# Bos taurus PML – Protein PML

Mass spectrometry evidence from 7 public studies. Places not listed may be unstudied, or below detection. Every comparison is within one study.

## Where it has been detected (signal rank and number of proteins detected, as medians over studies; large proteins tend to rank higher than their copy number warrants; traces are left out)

• MDBK cells (Bos taurus with Caprine alphaherpesvirus 1) | no. 240 of 3100 (1 study)
• MDBK cells | no. 420 of 3100 (1 study)
• testis | no. 990 of 4400 (1 study)
• anterior pituitary | no. 990 of 3800 (1 study)
• arcuate nucleus | no. 1500 of 4300 (1 study)
• peripheral blood lymphocytes | no. 1000 of 1900 (1 study)
• kidney | no. 2000 of 5200 (1 study)
• myoblasts | no. 3000 of 4800 (1 study)